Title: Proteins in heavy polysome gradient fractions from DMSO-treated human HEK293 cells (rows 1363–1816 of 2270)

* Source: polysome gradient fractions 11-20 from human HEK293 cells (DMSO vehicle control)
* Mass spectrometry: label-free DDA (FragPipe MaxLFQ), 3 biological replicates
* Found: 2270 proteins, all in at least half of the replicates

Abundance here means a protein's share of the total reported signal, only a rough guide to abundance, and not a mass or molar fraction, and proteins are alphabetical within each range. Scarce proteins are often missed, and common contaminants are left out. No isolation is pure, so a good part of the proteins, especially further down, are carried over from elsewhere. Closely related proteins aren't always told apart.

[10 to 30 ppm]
* ABCB10
* ACAD9
* ACOT7
* ACSL3
* ACTR2
* ACTR5
* AFF4
* AFG2A
* AFG2B
* AGO1
* AGO3
* AGPAT1
* AGTPBP1
* AHCTF1
* ALG5
* AMFR
* ANAPC5
* ANKRD17
* ANKRD28
* ANXA7
* AP3S2
* AQR
* ARHGAP8
* ARV1
* ASPSCR1
* ATIC
* ATP2B1
* ATP5PB
* ATXN7L3B
* BAZ2B
* BCAS2
* BICRA
* BMS1
* BRD1
* BRD7
* BZW1
* BZW2
* C17orf75
* CALR
* CAPZA1
* CAPZB
* CBX2
* CBX3
* CCDC22
* CCDC47
* CCP110
* CDC7
* CDK5RAP1
* CDKAL1
* CDS2
* CHCHD2P9
* CHP1
* CHST14
* CHTF18
* CIAO1
* CKAP4
* CNP
* COLEC12
* COPS2
* COPS3
* COQ8B
* CPSF1
* CPSF2
* CPSF4
* CSDE1
* CTSD
* CUL3
* CUL4A
* CUX1
* DAB2IP
* DAXX
* DCTN2
* DDB1
* DDX11
* DDX39A
* DDX49
* DEK
* DERL2
* DHRS2
* DHRS7B
* DHX33
* DHX34
* DHX40
* DHX57
* DIAPH2
* DLST
* DMAP1
* DNAJB11
* DNAJC10
* DNM1L
* DPY19L1
* DROSHA
* DUS3L
* DYNC1LI2
* DYNC2H1
* DYNLL1
* EARS2
* EDC4
* EDRF1
* EHD3
* EHMT2
* EIF2B1
* EIF2B2
* EIF2D
* EIF3H
* EIF3M
* EIF4G3
* EIF5A
* ELMO2
* ELOC
* ELP1
* ERAL1
* ERCC6L
* ESYT1
* ESYT2
* EWSR1
* EXOC8
* FADS2
* FAM120C
* FAM91A1
* FANCD2
* FARSA
* FASTKD1
* FBXL18
* FBXL19
* FLII
* FLNC
* FLT1
* FMC1
* FUBP1
* FUBP3
* GAK
* GART
* GCAT
* GCLM
* GMPS
* GNB1
* GTF2H2
* GTF3C1
* GTPBP2
* GTPBP6
* GUF1
* HADHA
* HADHB
* HEATR3
* HEATR5B
* HIRA
* HK2
* HMOX1
* HNRNPH2
* HNRNPR
* HNRNPUL2
* HSD17B10
* HSPBP1
* HSPH1
* HTT
* HYCC1
* IFRD1
* IFT122
* IFT172
* IFT88
* INCENP
* INO80D
* INTS13
* INTS2
* INTS3
* INTS5
* INTS6
* IQGAP2
* IQSEC1
* JPH1
* KAT7
* KCTD20
* KIAA1328
* KIF14
* KIF22
* KIF3A
* KIF5B
* KLHL7
* KNTC1
* KPNA6
* LCOR
* LDHA
* LETM1
* LIG3
* LMF2
* LPCAT1
* LPGAT1
* LRPPRC
* LRRC47
* LTN1
* MAP3K20
* MAP4K4
* MAP7
* MBOAT2
* MBOAT7
* MCRS1
* MDH1
* MED16
* MED23
* MED24
* METAP2
* MFAP1
* MICOS13
* MICU1
* MID1
* MMS19
* MOCS3
* MRE11
* MRPL17
* MRPL28
* MRPL30
* MRPL47
* MRPL55
* MRPS14
* MRPS6
* MRPS7
* MSH3
* MSTO1
* MT-CO2
* MTG1
* MTHFD1L
* MYO10
* MYO19
* MYO1E
* MYO5B
* MYO5C
* NAA15
* NAA40
* NAE1
* NAT10
* NBAS
* NBEAL2
* NCDN
* NDC80
* NDUFA10
* NDUFB9
* NDUFS3
* NDUFS8
* NDUFV2
* NECAP2
* NEFL
* NET1
* NIFK
* NMNAT1
* NMT1
* NOB1
* NRXN3
* NSD1
* NT5DC2
* NUB1
* NUDC
* NUFIP2
* NUMB
* NUP155
* NUP210
* NUP43
* NUP50
* NUP54
* P4HA1
* P4HA2
* PAF1
* PARVB
* PBDC1
* PBRM1
* PC
* PDCD6
* PDHB
* PDIA4
* PDIA6
* PDK1
* PDK3
* PELO
* PFAS
* PGD
* PGK1
* PHC2
* PHKA2
* PIBF1
* PIK3C2A
* PIK3C3
* PIK3R1
* PIK3R2
* PIP4P1
* PISD
* PLK1
* PLOD3
* PLS3
* POLD1
* POLE2
* POLR1A
* POLR1C
* POLR3B
* POM121C
* PPA1
* PPIL1
* PPP2CA
* PPP2R1A
* PPP6C
* PPP6R2
* PPT1
* PRDM2
* PRDX3
* PRDX6
* PRIM1
* PRIM2
* PRKAB1
* PRMT5
* PRPF3
* PRPF38A
* PSIP1
* PSMB1
* PSMB2
* PSMB6
* PSMD11
* PSMD14
* PTDSS1
* PUF60
* PUS1
* PYCR3
* PYGL
* RAB11B
* RAB3GAP1
* RAB3GAP2
* RAB7A
* RACGAP1
* RANBP6
* RAVER1
* RB1
* RBBP5
* RBM17
* RHOA
* RIC8A
* RICTOR
* RO60
* RPL26L1
* RPS6KA1
* RRP7A
* RSF1
* RUFY1
* S100A8
* SAMHD1
* SARM1
* SCAMP3
* SDHA
* SEC61A1
* SENP2
* SEPTIN11
* SETDB1
* SF1
* SF3B4
* SKIC8
* SLC3A2
* SMAD1
* SMARCA2
* SMARCAD1
* SMARCD2
* SMG6
* SMG7
* SMG8
* SMPD4
* SNRPE
* SNRPF
* SNTB2
* SNU13
* SNX1
* SNX5
* SPATS2L
* SPG11
* SPICE1
* SRP14
* SRP54
* SRRT
* SRSF1
* SRSF5
* SSR4
* ST7
* STAMBP
* STAT1
* STRIP1
* STT3B
* STX12
* STX18
* STX8
* SUPT20H
* SUZ12
* TADA1
* TAF5L
* TAF9B
* TARS1
* TBC1D15
* TBC1D4
* TBCD
* TBRG4
* TFG
* TIMM29
* TLN1
* TM9SF3
* TMEM126B
* TMEM201
* TMT1B
* TMX2
* TNRC18
* TOP1
* TP53
* TPR
* TRA2B
* TRIP4
* TRMT2A
* TRO
* TRRAP
* TTC27
* TUBB3
* TWNK
* TYK2
* U2AF2
* UBN2
* UBQLN1
* UCK2
* UHRF1
* UMPS
* UTP6
* VARS2
* VAV2
* VCAN
* VMP1
* VPS26C
* VPS35L
* VPS4A
* VRK2
* VWA8
* WASHC4
* WDHD1
* WDR11
* WDR12
* WDR33
* WDR5
* WDR7
* XAB2
* XPR1
* YARS2
* YTHDC2
* YWHAB
* YWHAG
* YWHAQ
* ZFP2
* ZFYVE26
* ZNF100
* ZNF324
* ZNF337
* ZNF616
* ZNF687
* ZNHIT6
* ZSWIM8